Rhodanese domain-containing protein (dhs-30) in Caenorhabditis elegans

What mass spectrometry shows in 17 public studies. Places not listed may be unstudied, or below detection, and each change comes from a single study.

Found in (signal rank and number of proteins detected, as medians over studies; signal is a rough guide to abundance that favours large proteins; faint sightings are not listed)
intestine; rank 920 of 2100 (1 study)
whole animal; rank 1700 of 5500 (2 studies, 1600 to 1800)
young adult; rank 1800 of 5200 (2 studies, 1300 to 2300)
whole body; rank 1800 of 5100 (4 studies, 1400 to 2600)
dauer larva; rank 1500 of 3100 (1 study)
larva; rank 1700 of 3300 (1 study)
whole organism; rank 2200 of 4100 (6 studies, 1100 to 3200)

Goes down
added Sip1 vs no added chaperone — soluble fraction of lysate from non-synchronized hsp-17 deletion Caenorhabditis elegans heated at 37 °C — 1.5x (n=4)
day 5 vs day 1 of adulthood, wild type — whole adult C. elegans worms — 1.5x (n=4)
200 µg/mL silica nanoparticles vs water mock control — whole 4-day-old adult Caenorhabditis elegans EG1285 unc-47p::GFP GABAergic reporter worms — 3.2x (n=6)

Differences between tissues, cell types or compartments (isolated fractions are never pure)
gonad vs intestine, single-worm tissue — Caenorhabditis elegans — quantified only in intestine, 1 worm (n=6)
gonad vs intestine, tissue pooled from five worms — Caenorhabditis elegans — 120x lower (n=4)